## AKR7A2 – Aflatoxin B1 aldehyde reductase member 4 in Sus scrofa

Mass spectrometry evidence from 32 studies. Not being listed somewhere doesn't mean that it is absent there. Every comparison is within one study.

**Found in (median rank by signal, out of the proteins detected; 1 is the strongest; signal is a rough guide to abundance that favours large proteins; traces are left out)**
kidney  rank 58 of 3300 (1 study)
jejunum  rank 100 of 3500 (1 study)
duodenum  rank 130 of 3500 (1 study)
liver  rank 160 of 3700 (2 studies, 120 to 190)
pancreas  rank 370 of 6500 (2 studies, 300 to 440)
stomach pylorus  rank 270 of 3000 (1 study)
ileum  rank 290 of 3300 (1 study)
lung  rank 480 of 4600 (1 study)
pancreatic ductal organoids  rank 760 of 8300 (1 study)
jejunum  rank 350 of 1300 (1 study)
distal colon  rank 570 of 3200 (1 study)
airway leukocytes  rank 530 of 2400 (1 study)
fermented sausage (Sus scrofa with Lactococcus lactis)  rank 540 of 1900 (1 study)
heart left ventricle  rank 740 of 3500 (1 study)
artery  rank 580 of 2100 (1 study)
lung  rank 870 of 4200 (2 studies, 800 to 940)
cecum  rank 830 of 3500 (1 study)
right ventricle  rank 1000 of 5000 (1 study)
pituitary gland  rank 1200 of 6400 (1 study)
lung lower lobe  rank 860 of 3200 (1 study)
breast  rank 730 of 2200 (1 study)
right atrium  rank 1200 of 5200 (1 study)
oocytes  rank 700 of 1700 (1 study)
left ventricle  rank 1200 of 5000 (1 study)
left atrium  rank 1200 of 5200 (1 study)
small intestine submucosa  rank 630 of 1300 (1 study)
cerebral cortex  rank 1200 of 4600 (1 study)
lung upper lobe  rank 960 of 2900 (1 study)
IPEC-J2 cells (Sus scrofa with Salmonella enterica)  rank 810 of 2100 (1 study)
endometrium  rank 1300 of 5100 (1 study)
proximal colon  rank 1200 of 3500 (1 study)
longissimus dorsi muscle  rank 1400 of 5100 (1 study)
sperm  rank 880 of 1700 (1 study)
jejunum (Sus scrofa domesticus with Porcine epidemic diarrhea virus)  rank 770 of 1300 (1 study)
caudate nucleus  rank 1600 of 5100 (1 study)
sperm  rank 890 of 1500 (2 studies, 810 to 970)
IPEC-J2 cells  rank 1000 of 2000 (1 study)
anterior pituitary cells  rank 2000 of 6400 (1 study)
heart  rank 1300 of 2400 (1 study)
granulosa cells  rank 1700 of 3700 (2 studies, 1300 to 2100)

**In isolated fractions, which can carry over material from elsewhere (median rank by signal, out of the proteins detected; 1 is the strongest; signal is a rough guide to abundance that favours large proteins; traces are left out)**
kidney, cytosol  rank 46 of 1600 (1 study)
liver, cytosol  rank 130 of 1300 (1 study)
liver, microsomes  rank 480 of 1800 (1 study)
artery, decellularized extracellular matrix  rank 700 of 2400 (1 study)

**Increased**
6 months vs 0 months old, large-body Lijiang pigs, in longissimus dorsi muscle of large-body Lijiang pigs: 1.9-fold (n=3)

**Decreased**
PEDV infection vs uninfected control, in jejunum of 7-day-old piglets: 3.5-fold (n=7)
Duchenne muscular dystrophy model (DMD exon 52 deletion) vs wild type, in skeletal muscle (tibialis cranialis) of 3.5-month-old pigs: 1.6-fold (n=3)

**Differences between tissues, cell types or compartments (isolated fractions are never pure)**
jejunum vs proximal colon, in gastrointestinal mucus of adult pig: 1.6-fold higher (n=3)